CELE_Y48G8AL.13 – TLC domain-containing protein, Caenorhabditis elegans

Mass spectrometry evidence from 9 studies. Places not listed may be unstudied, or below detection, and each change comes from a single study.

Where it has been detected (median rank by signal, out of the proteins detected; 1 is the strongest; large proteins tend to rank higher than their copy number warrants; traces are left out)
- intestine	#1300 of 2100 (1 study)
- whole body	#2400 of 5100 (3 studies, 1300 to 3000)
- whole animal	#3000 of 5500 (2 studies, 2900 to 3000)
- whole organism	#3100 of 4500 (1 study)

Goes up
- tif-1A RNAi vs control RNAi at adult day 12 [whole adult Caenorhabditis elegans worms fed E. coli HT115]: 2.5× (n=5)

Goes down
- UV-B (60 mJ/cm2, 6 h) vs mock treatment [whole L1 larvae of Caenorhabditis elegans (wild type N2)]: 6.5× (n=5)
- UV-B (60 mJ/cm2, 6 h) vs mock treatment [whole L1 larvae of Caenorhabditis elegans lin-52(n771) mutants]: 6.2× (n=5)

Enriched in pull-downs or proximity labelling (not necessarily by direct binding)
- SUTU-7::TurboID pull-down vs SEC-61.B TurboID control [streptavidin pull-downs of biotinylated proteins from whole L4/young adult Caenorhabditis elegans MP3 strain]: 5.2× (n=3)
- SUTU-7::TurboID pull-down in maco-1 mutant vs SEC-61.B TurboID control [streptavidin pull-downs of biotinylated proteins from whole L4/young adult Caenorhabditis elegans MP3 strain]: 9.4× (n=3)

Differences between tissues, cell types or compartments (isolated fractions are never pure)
- gonad vs intestine, single-worm tissue [Caenorhabditis elegans]: quantified only in intestine, 1 worm (n=6)